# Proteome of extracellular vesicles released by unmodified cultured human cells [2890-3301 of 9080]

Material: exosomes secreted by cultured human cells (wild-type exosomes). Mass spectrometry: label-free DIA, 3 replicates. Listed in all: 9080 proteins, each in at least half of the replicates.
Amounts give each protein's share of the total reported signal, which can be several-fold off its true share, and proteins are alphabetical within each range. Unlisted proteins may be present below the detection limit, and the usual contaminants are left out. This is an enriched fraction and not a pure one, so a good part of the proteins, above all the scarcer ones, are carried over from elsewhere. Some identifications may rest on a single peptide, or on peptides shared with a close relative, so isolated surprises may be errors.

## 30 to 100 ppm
gene,protein_id
ABL2,P42684
ABRACL,Q9P1F3
ACSM2A/ACSM2B,Q08AH3
ADGRA3,Q8IWK6
ADGRL1,O94910
AGPAT1,Q99943
AKAP11,Q9UKA4
ANAPC2,Q9UJX6
ANK2,Q01484
ANKRD27,Q96NW4
AP4B1,Q9Y6B7
AP4S1,Q9Y587
AP5M1,Q9H0R1
ARHGAP1,Q07960
ARL1,P40616
ARL15,Q9NXU5
ASB6,Q9NWX5
ASDURF,L0R819
ATAD2B,Q9ULI0
ATG2A,Q2TAZ0
ATG2B,Q96BY7
AURKB,Q96GD4
BLVRB,P30043
BOLA2,Q9H3K6
BRAF,P15056
BRCA1,P38398
CADM1,Q9BY67
CASP2,P42575
CASTOR2,A6NHX0
CCDC6,Q16204
CDK7,P50613
CELF2,O95319
CENPF,P49454
CEP72,Q9P209
CHEK2,O96017
CHMP4A,Q9BY43
CHPF2,Q9P2E5
CHSY3,Q70JA7
CIT,O14578
CLPB,Q9H078
CNN3,Q15417
CNNM3,Q8NE01
CNOT3,O75175
COL25A1,Q9BXS0
COMMD4,Q9H0A8
CORO1C,Q9ULV4
COTL1,Q14019
COX5A,P20674
CRBN,Q96SW2
CREB1,P16220
CREBBP,Q92793
CSNK1D,P48730
CSPG5,O95196
CTSV,O60911
CWC22,Q9HCG8
DENND6A,Q8IWF6
DFFA,O00273
DHX40,Q8IX18
DKK1,O94907
DNAI3,Q8IWG1
DNAJB11,Q9UBS4
DNAJC10,Q8IXB1
DSN1,Q9H410
DTYMK,P23919
DUX3,Q96PT4
DYM,Q7RTS9
EEF2K,O00418
EFNB1,P98172
EFNB3,Q15768
EML1,O00423
EPHB4,P54760
ERBB2,P04626
ERCC4,Q92889
EVL,Q9UI08
FAHD2A,Q96GK7
FAM177A1,Q8N128
FARP2,O94887
FCSK,Q8N0W3
FGD1,P98174
FLOT2,Q14254
FLT1,P17948
FNBP4,Q8N3X1
FRMD8,Q9BZ67
GAA,P10253
GAK,O14976
GALNT10,Q86SR1
GCLC,P48506
GEMIN7,Q9H840
GINM1,Q9NU53
GINS1,Q14691
GPCPD1,Q9NPB8
GPM6A,P51674
GPN3,Q9UHW5
GPRIN1,Q7Z2K8
GSK3B,P49841
HAUS3,Q68CZ6
HEG1,Q9ULI3
HLTF,Q14527
HPCAL1,P37235
HSP90B2P,Q58FF3
HSPA9,P38646
IFT122,Q9HBG6
IGFBP3,P17936
IKBKG,Q9Y6K9
INPP4A,Q96PE3
INPPL1,O15357
IRF2BP1,Q8IU81
JMY,Q8N9B5
KCMF1,Q9P0J7
KIDINS220,Q9ULH0
KIRREL1,Q96J84
KLHL41,O60662
L3HYPDH,Q96EM0
LARGE2,Q8N3Y3
LGI3,Q8N145
LRRC59,Q96AG4
MAP1LC3B2/MAP1LC3B,A6NCE7
MAP2K2,P36507
MAP2K6,P52564
MAP3K6,O95382
MAST3,O60307
ME1,P48163
MEN1,O00255
MICB,Q29980
MINK1,Q8N4C8
MOCS3,O95396
MTA3,Q9BTC8
N4BP2,Q86UW6
NAA16,Q6N069
NAA40,Q86UY6
NAPG,Q99747
NAXE,Q8NCW5
NCBP2,P52298
NDC80,O14777
NEDD1,Q8NHV4
NME7,Q9Y5B8
NPTX2,P47972
NUDT10,Q8NFP7
NUDT21,O43809
NUP62,P37198
ORC2,Q13416
ORC5,O43913
PACS2,Q86VP3
PAK1,Q13153
PALD1,Q9ULE6
PATL1,Q86TB9
PCSK1N,Q9UHG2
PDE4DIP,Q5VU43
PDIA5,Q14554
PFDN5,Q99471
PGGT1B,P53609
PGM2L1,Q6PCE3
PICK1,Q9NRD5
PIK3CB,P42338
POLR2J2,Q9GZM3
PREPL,Q4J6C6
PRKACA,P17612
PRKCSH,P14314
PRPSAP1,Q14558
PRRC2A,P48634
PRUNE1,Q86TP1
PTN,P21246
RAB19,A4D1S5
RABL2A/RABL2B,Q9UBK7
RALGPS2,Q86X27
RAP2B,P61225
RAPGEF6,Q8TEU7
RAPSN,Q13702
RASA1,P20936
RBM14,Q96PK6
RCN1,Q15293
RCN2,Q14257
RCOR3,Q9P2K3
RELA,Q04206
RFX1,P22670
RIOK1,Q9BRS2
RMC1,Q96DM3
RPRD1B,Q9NQG5
RPS6KB1,P23443
RPUSD2,Q8IZ73
RRAGA,Q7L523
RRN3,Q9NYV6
RUFY3,Q7L099
SAC3D1,A6NKF1
SALL2,Q9Y467
SBNO1,A3KN83
SCML2,Q9UQR0
SCRN3,Q0VDG4
SDCBP2,Q9H190
SEMA3E,O15041
SEPHS2,Q99611
SKP2,Q13309
SLC39A14,Q15043
SLC44A1,Q8WWI5
SMAD4,Q13485
SMARCD1,Q96GM5
SMPDL3B,Q92485
SNAPIN,O95295
SRBD1,Q8N5C6
SRPK2,P78362
SRSF10,O75494
ST8SIA4,Q92187
STX6,O43752
SUDS3,Q9H7L9
SYNJ1,O43426
TAF9,Q16594
TAOK1,Q7L7X3
TBC1D7,Q9P0N9
TBL1X,O60907
TCOF1,Q13428
TCTN3,Q6NUS6
THAP12,O43422
THBS1,P07996
THBS3,P49746
THOC1,Q96FV9
TLK2,Q86UE8
TMEM102,Q8N9M5
TMEM50A,O95807
TRAPPC13,A5PLN9
TRAPPC3,O43617
TRNT1,Q96Q11
TRRAP,Q9Y4A5
TUBE1,Q9UJT0
UAP1L1,Q3KQV9
UBE2L3,P68036
UBR1,Q8IWV7
UBTD1,Q9HAC8
USP1,O94782
USP16,Q9Y5T5
USP32,Q8NFA0
UTP25,Q68CQ4
VAV2,P52735
VPS37B,Q9H9H4
VPS8,Q8N3P4
WAPL,Q7Z5K2
WASHC2A,Q641Q2
WASHC3,Q9Y3C0
WDR17,Q8IZU2
WDR62,O43379
WDR82,Q6UXN9
WRN,Q14191
YIPF1,Q9Y548
ZBED1,O96006
ZER1,Q7Z7L7
ZFTRAF1,P0DTL6
ZNF326,Q5BKZ1

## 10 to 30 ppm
gene_name,accession
ABCC1,P33527
ACADM,P11310
ACP2,P11117
ADAMTS12,P58397
ADAMTS17,Q8TE56
ADAMTS19,Q8TE59
ADAMTS2,O95450
ADAMTSL4,Q6UY14
ADO,Q96SZ5
AGAP1,Q9UPQ3
ALAD,P13716
ALKBH5,Q6P6C2
AP1S1,P61966
ARL6,Q9H0F7
ARL8A,Q96BM9
ATG3,Q9NT62
ATRX,P46100
BLOC1S3,Q6QNY0
BMP4,P12644
C2CD5,Q86YS7
CAMKK2,Q96RR4
CASP3,P42574
CD59,P13987
CNTNAP3,Q9BZ76
DCP1A,Q9NPI6
DDX23,Q9BUQ8
DDX24,Q9GZR7
DENND10,Q8TCE6
DMXL1,Q9Y485
DPH2,Q9BQC3
DUS1L,Q6P1R4
DUT,P33316
DYNC2LI1,Q8TCX1
EFNB2,P52799
EIF3J,O75822
ELMO2,Q96JJ3
EML2,O95834
ERCC2,P18074
F8A1,P23610
FLVCR1,Q9Y5Y0
GALK2,Q01415
GALNT16,Q8N428
GBE1,Q04446
GOLPH3,Q9H4A6
GORASP2,Q9H8Y8
GTPBP4,Q9BZE4
HEXA,P06865
HNRNPLL,Q8WVV9
HOOK3,Q86VS8
HSPA1L,P34931
HSPE1,P61604
IARS2,Q9NSE4
IGF1R,P08069
IGF2BP2,Q9Y6M1
IMPA1,P29218
INTS7,Q9NVH2
IRAK4,Q9NWZ3
ISM2,Q6H9L7
KDM3A,Q9Y4C1
KIAA1549,Q9HCM3
KLHL20,Q9Y2M5
LDAH,Q9H6V9
LGALSL,Q3ZCW2
LIN28B,Q6ZN17
LNPK,Q9C0E8
LPIN1,Q14693
LUC7L,Q9NQ29
MAP3K5,Q99683
MELTF,P08582
METAP1,P53582
METAP2,P50579
MINDY3,Q9H8M7
MOGS,Q13724
MSH3,P20585
MTM1,Q13496
MTMR3,Q13615
MYCBP,Q99417
MYO18A,Q92614
MYO5A,Q9Y4I1
NCAN,O14594
NCOR1,O75376
NFKBIB,Q15653
NHERF1,O14745
NOL6,Q9H6R4
NSUN6,Q8TEA1
OAT,P04181
OBI1,Q5W0B1
OGDH,Q02218
OSBPL1A,Q9BXW6
OTUD4,Q01804
OTUD7B,Q6GQQ9
OXCT1,P55809
PAAT,Q9H8K7
PACC1,Q9H813
PASK,Q96RG2
PCDH7,O60245
PCYOX1,Q9UHG3
PDGFD,Q9GZP0
PEX1,O43933
PF4,P02776
PHB2,Q99623
PLEKHB2,Q96CS7
PLEKHG4B,Q96PX9
PNKP,Q96T60
POLB,P06746
POTEJ,P0CG39
PPP4R3B,Q5MIZ7
PTBP2,Q9UKA9
PXK,Q7Z7A4
RAP2A,P10114
RAPGEF1,Q13905
RBM17,Q96I25
RICTOR,Q6R327
RNASEH2B,Q5TBB1
RNF123,Q5XPI4
RNGTT,O60942
RPP21,Q9H633
RPS6KA1,Q15418
RTF1,Q92541
RTKN,Q9BST9
SAMD4B,Q5PRF9
SAP18,O00422
SCAMP2,O15127
SCYL3,Q8IZE3
SDC4,P31431
SELENON,Q9NZV5
SERPINB8,P50452
SHKBP1,Q8TBC3
SLC19A1,P41440
SMARCD3,Q6STE5
SMCR8,Q8TEV9
SMO,Q99835
SOS1,Q07889
SRSF5,Q13243
STAM,Q92783
SYAP1,Q96A49
SYK,P43405
TAOK3,Q9H2K8
TBK1,Q9UHD2
TERF2IP,Q9NYB0
TNFAIP1,Q13829
TNFRSF10B,O14763
TOMM22,Q9NS69
TOP1,P11387
TPM3,P06753
TPM4,P67936
TPST2,O60704
TRAPPC8,Q9Y2L5
TRAPPC9,Q96Q05
TRIM3,O75382
TRIP10,Q15642
TRMT11,Q7Z4G4
TRUB1,Q8WWH5
TTC27,Q6P3X3
TTC33,Q6PID6
TTC4,O95801
TTC7B,Q86TV6
UBE2G2,P60604
UBXN7,O94888
UPRT,Q96BW1
USP13,Q92995
VPS50,Q96JG6
WDR41,Q9HAD4
WFDC12,Q8WWY7
ZDHHC5,Q9C0B5
ZMIZ2,Q8NF64